== PRM5, Pheromone-regulated membrane protein 5 in Saccharomyces cerevisiae [P40476] ==

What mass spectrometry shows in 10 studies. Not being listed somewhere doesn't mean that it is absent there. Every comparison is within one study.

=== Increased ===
tunicamycin (4 h) vs untreated [wild-type Saccharomyces cerevisiae cells grown in SCD medium]: quantified only in WT tunicamycin 4 h (n=4)
tunicamycin (2 h) vs untreated [wild-type Saccharomyces cerevisiae cells grown in SCD medium]: quantified only in WT tunicamycin 2 h (n=4)
rpn4 deletion vs wild type, both untreated [wild-type Saccharomyces cerevisiae cells grown in SCD medium]: quantified only in rpn4 untreated (n=4)
tunicamycin (4 h) vs untreated, in rpn4 deletion cells [wild-type Saccharomyces cerevisiae cells grown in SCD medium]: 1.5x (n=4)
30 min recovery vs YPE growth, wild type [Saccharomyces cerevisiae cells]: 3.1x (n=3)
ubc4 deletion vs wild type [exponentially growing Saccharomyces cerevisiae W303 cells in YEPD medium at 25 °C]: 1.6x (n=3)
8 mM DTT (2 h) vs untreated [whole-cell homogenate of Saccharomyces cerevisiae (strain SSY122) cells grown in SCD medium]: quantified only in DTT (n=3)
2 ug/ml tunicamycin (3 h) vs untreated [whole-cell homogenate of Saccharomyces cerevisiae (strain SSY122) cells grown in SCD medium]: quantified only in tunicamycin (n=3)
antimycin A vs no antimycin A, 20 h glucose starvation [haploid Saccharomyces cerevisiae cells grown in SCD medium]: 2.3x (n=4)
vps1 deletion vs wild type [vacuoles isolated from Saccharomyces cerevisiae cells]: 4x (n=3)

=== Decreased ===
Zeocin vs untreated, in wild-type cells [whole-cell extract of alpha-factor G1-arrested Saccharomyces cerevisiae cells]: 1.5x (n=3)
Zeocin vs untreated, in arp8 deletion cells [whole-cell extract of alpha-factor G1-arrested Saccharomyces cerevisiae cells]: 1.6x (n=3)

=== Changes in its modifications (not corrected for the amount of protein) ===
S115 phosphorylation (P40476): nitrogen starvation vs exponential growth, wild type [Saccharomyces cerevisiae wild-type cells grown in synthetic dextrose complete medium]: 2.1x lower (n=6)
S166 phosphorylation (P40476): rapamycin for 1 h vs untreated, in npr1 deletion cells [Saccharomyces cerevisiae cells grown in synthetic dextrose complete medium]: 1.7x higher (n=3)
S215 phosphorylation (P40476): nocodazole mitotic arrest (90 min) vs early S-phase (30 min) after release from G1 [W303 Saccharomyces cerevisiae cells synchronized in G1 with alpha factor and released]: 1.8x lower (n=3)
S215 phosphorylation (P40476): nitrogen starvation vs exponential growth, wild type [Saccharomyces cerevisiae wild-type cells grown in synthetic dextrose complete medium]: 3x lower (n=6)
S267 phosphorylation (P40476): nitrogen starvation vs exponential growth, wild type [Saccharomyces cerevisiae wild-type cells grown in synthetic dextrose complete medium]: 2x lower (n=6)
S268 phosphorylation (P40476): nitrogen starvation vs exponential growth, wild type [Saccharomyces cerevisiae wild-type cells grown in synthetic dextrose complete medium]: 1.9x lower (n=6)
S276 phosphorylation (P40476): nocodazole mitotic arrest (90 min) vs early S-phase (30 min) after release from G1 [W303 Saccharomyces cerevisiae cells synchronized in G1 with alpha factor and released]: 1.9x lower (n=3)
S276 phosphorylation (P40476): nitrogen starvation vs exponential growth, wild type [Saccharomyces cerevisiae wild-type cells grown in synthetic dextrose complete medium]: 1.9x lower (n=6)
S279 phosphorylation (P40476): nitrogen starvation vs exponential growth, wild type [Saccharomyces cerevisiae wild-type cells grown in synthetic dextrose complete medium]: 1.5x lower (n=6)
S282 phosphorylation (P40476): rim15 deletion vs wild type, both treated with rapamycin for 1 h [Saccharomyces cerevisiae cells grown in synthetic dextrose complete medium]: 2.6x higher (n=3)
S282 phosphorylation (P40476): nitrogen starvation vs exponential growth, wild type [Saccharomyces cerevisiae wild-type cells grown in synthetic dextrose complete medium]: 1.8x lower (n=6)
T168 phosphorylation (P40476): nitrogen starvation vs exponential growth, wild type [Saccharomyces cerevisiae wild-type cells grown in synthetic dextrose complete medium]: 1.7x lower (n=6)